# ECE1, Endothelin converting enzyme 1, Sus scrofa

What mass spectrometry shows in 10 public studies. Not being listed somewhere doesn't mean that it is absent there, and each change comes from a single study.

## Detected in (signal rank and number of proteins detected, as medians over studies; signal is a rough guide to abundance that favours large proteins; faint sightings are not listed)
• anterior pituitary cells  no. 190 of 6400 (1 study)
• granulosa cells  no. 1400 of 4300 (1 study)
• ileum  no. 1400 of 3300 (1 study)
• pancreas  no. 1900 of 6000 (1 study)
• distal colon  no. 1600 of 3200 (1 study)
• cecum  no. 1700 of 3500 (1 study)
• liver  no. 2200 of 5600 (1 study)
• endometrium  no. 2300 of 5100 (1 study)
• jejunum  no. 2100 of 3500 (1 study)
• duodenum  no. 2200 of 3500 (1 study)
• proximal colon  no. 2300 of 3500 (1 study)
• pituitary gland  no. 3500 of 6400 (1 study)
• pancreatic ductal organoids  no. 4200 of 8300 (1 study)
• left ventricle  no. 3400 of 5000 (1 study)
• lung  no. 4000 of 6100 (1 study)